== Saccharomyces cerevisiae BUD20, Bud site selection protein 20 ==

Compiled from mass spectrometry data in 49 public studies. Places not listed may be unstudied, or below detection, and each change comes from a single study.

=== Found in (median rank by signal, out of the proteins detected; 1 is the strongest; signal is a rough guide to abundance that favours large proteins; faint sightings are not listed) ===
cultured cells | rank 1300 of 3700 (41 studies, middle half 1100 to 1700)

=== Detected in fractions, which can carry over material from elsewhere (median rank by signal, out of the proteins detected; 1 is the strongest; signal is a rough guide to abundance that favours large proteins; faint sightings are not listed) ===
cultured cells, 78,000 g pellet | rank 570 of 2800 (1 study)
cultured cells, insoluble fraction | rank 860 of 3200 (1 study)
cultured cells, nucleus | rank 890 of 3400 (2 studies, 870 to 910)

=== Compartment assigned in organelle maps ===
nucleus | yeast cells

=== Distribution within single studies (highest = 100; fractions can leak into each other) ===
fractions of cultured cells: crude membranes 100, whole 52, ER membranes, Rtn1 immunoisolation 28, carbonate-washed membranes 18
fractions of cultured cells: 100 kDa filter retentate 100, 30 kDa filter retentate 18
fractions of cultured cells: 78,000 g pellet 100, cytosol 49, 1,000 g pellet 47, 3,000 g pellet 44, down to 12,000 g pellet 29

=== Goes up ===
two-compartment scale-down system with glucose gradients vs single well-mixed chemostat [glucose-limited chemostat cultures of Saccharomyces cerevisiae CEN.PK113-7D]: 1.5x (n=18)
30 min recovery vs YPE growth, wild type [Saccharomyces cerevisiae cells]: 3.9x (n=3)
2 h recovery vs YPE growth, wild type [Saccharomyces cerevisiae cells]: 5.7x (n=3)

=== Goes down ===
tunicamycin (4 h) vs untreated [wild-type Saccharomyces cerevisiae cells grown in SCD medium]: 29x (n=4)
tunicamycin (2 h) vs untreated [wild-type Saccharomyces cerevisiae cells grown in SCD medium]: 1.5x (n=4)
tunicamycin (4 h) vs untreated, in rpn4 deletion cells [wild-type Saccharomyces cerevisiae cells grown in SCD medium]: 25x (n=4)
ups1Δ vs wild type [Saccharomyces cerevisiae cells grown in synthetic complete glucose medium]: 2x (n=4)
42 °C for 60 min vs 25 °C, wild type [Saccharomyces cerevisiae cells]: 2.3x (n=3)
42 °C for 60 min vs 25 °C, Hsf1-depleted Msn2/4-deleted cells [Saccharomyces cerevisiae cells]: 2.1x (n=3)
37 °C for 60 min vs 25 °C, Hsf1-depleted Msn2/4-deleted cells [Saccharomyces cerevisiae cells]: 2.5x (n=3)
42 °C for 30 min vs 25 °C, control strain [Saccharomyces cerevisiae anchor-away strain cells]: 1.5x (n=3); this study has 2 more such comparisons
2 h glycerol at 37°C vs glucose, wild type [Saccharomyces cerevisiae BY4741 cells]: 1.9x (n=4)
8 mM DTT (2 h) vs untreated [whole-cell homogenate of Saccharomyces cerevisiae (strain SSY122) cells grown in SCD medium]: 6.8x (n=3)
2 ug/ml tunicamycin (3 h) vs untreated [whole-cell homogenate of Saccharomyces cerevisiae (strain SSY122) cells grown in SCD medium]: 19x (n=3)
ethanol vs glucose as carbon source, wild type [Saccharomyces cerevisiae cells]: quantified only in WT glucose (n=4)
prior heat shock vs no heat shock, 20 h glucose starvation [haploid Saccharomyces cerevisiae cells grown in SCD medium]: 2x (n=4)
prior heat shock vs no heat shock, 1 h glucose starvation with antimycin A [haploid Saccharomyces cerevisiae cells grown in SCD medium]: 1.7x (n=4)

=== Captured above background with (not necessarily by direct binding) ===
Prp43-TAP pull-down vs untagged control pull-down [TAP pull-downs from Saccharomyces cerevisiae BY4741 cells grown in YPD]: 6.6x (n=4)